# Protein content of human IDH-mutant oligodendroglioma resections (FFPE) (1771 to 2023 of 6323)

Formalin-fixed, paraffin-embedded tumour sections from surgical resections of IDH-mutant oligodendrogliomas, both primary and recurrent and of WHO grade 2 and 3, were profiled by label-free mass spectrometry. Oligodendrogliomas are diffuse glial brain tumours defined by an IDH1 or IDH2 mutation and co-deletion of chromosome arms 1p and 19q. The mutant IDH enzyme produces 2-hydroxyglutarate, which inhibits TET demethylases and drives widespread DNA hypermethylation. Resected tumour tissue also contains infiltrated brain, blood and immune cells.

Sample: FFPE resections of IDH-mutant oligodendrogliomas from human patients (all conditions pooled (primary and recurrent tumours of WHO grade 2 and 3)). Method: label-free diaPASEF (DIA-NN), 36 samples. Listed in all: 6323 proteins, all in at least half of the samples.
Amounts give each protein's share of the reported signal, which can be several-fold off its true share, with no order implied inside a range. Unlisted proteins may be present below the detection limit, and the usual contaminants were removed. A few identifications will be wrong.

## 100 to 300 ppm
ABLIM1
ACBD5
ACTR10
AIP
AKAP12
ALDH1B1
APEH
APPL2
ARAP1
ARFGAP2
ARGLU1
ARPC1A
ARPP19
ATAD3A
ATP13A1
B2M
BRK1
C11orf68
C1QC
C1QTNF5
CAB39L
CADM3
CAMLG
CAPN5
CBR4
CHMP4B
COPG1
CPNE2
CPSF3
DARS2
DCAKD
DHTKD1
DMXL2
DRG2
DST
DYNC1LI1
EFL1
EIF3F
FAH
FAM98A
FLII
G3BP2
GMFB
GMPR2
GOLT1B
GOSR1
GP1BB
GSS
HGS
HMOX2
HSD17B8
IAH1
IGHV3-7
INF2
KYAT1
LAMB2
LAMTOR1
LARP1
LGALS3
LRRC8A
LUC7L
LUC7L3
MCTS1
MED1
MINK1
MOCS2
MRPS9
MTHFD1L
MTM1
NAXD
NBAS
NIPSNAP3A
NLGN3
NUP93
OPHN1
PCDHGC3
PCNP
PEX11B
PFDN6
PGM2
PIP5K1C
PITPNA
PLIN3
PPM1B
PRAF2
PRPF19
PRPSAP1
PRTN3
PSMA3
PTPRS
RAB3GAP2
RCC2
RELCH
ROCK2
RPTOR
RPUSD3
RRBP1
SAFB2
SCAMP1
SEC23B
SEZ6L
SIAE
SMC3
SNCB
SRP68
SRPRB
STX4
SYN3
TCERG1
TMEM126A
TPR
TRAPPC4
TTC9C
UBAP2L
UPF1
WDR13
WDR7
WNK1
XPOT
YME1L1
ZNF512

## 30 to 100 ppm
AASDHPPT
ABCB7
ABHD16A
AGL
AGO3
ALDH1A1
APOA4
ARHGAP4
ARSA
ASNS
ASRGL1
BSG
BTF3
CAND2
CCDC93
CD14
CDK4
CDK5RAP3
CHID1
CLASP1
COL6A2
COPS3
COQ9
CUL5
DHCR7
DHRS4
DMAC2L
DOCK10
DSP
DUSP3
EEF1E1
EHD1
EIF2S1
EIF3D
EIF3J
EIF6
ELP3
EPB41
ERO1A
F13A1
FEN1
FUCA1
FUNDC2
FXR1
GBE1
GIT1
GNG4
GRK2
GSTT1
GUCY1B1
HIP1
HRAS
HSPA4L
ICAM5
IRF2BPL
ITGB8
JAM2
KTN1
LIN7A
MPP1
MRPL9
MTARC2
MTCH1
MTOR
MYLK
NAPEPLD
NAV1
NDUFA12
NDUFS5
NFS1
NIT2
NLN
NMT1
NOP58
NUCB1
OCIAD1
OSBPL8
OXR1
PAK2
PALS2
PCYT2
PDCD6IP
PGM2L1
PHKB
PIGO
PLCB1
PLXNA1
PMPCB
POR
PPP1CA
PPP1R12A
PPP1R18
PRKAG1
PRKRA
PRMT1
PSMD4
PTBP2
PTCD3
RAC3
RELA
RHBDD2
RPS6KA2
RRAGA
SARS2
SCAF4
SEL1L
SERPINE2
SGSH
SGTA
SLC17A7
SLC25A25
SMU1
SNRNP40
SRSF10
STAT3
STMN2
SUMF2
TBC1D10A
TBC1D15
THYN1
TMEM201
TMEM245
TMX4
TPD52L2
TRNT1
TSNAX
UBE2K
UBXN7
UQCR10
VTA1
WFS1
Q03247 SWISS-PROT:Q03247 (Bos taurus) Apolipoprotein E precursor (Y-FGCZCont00349)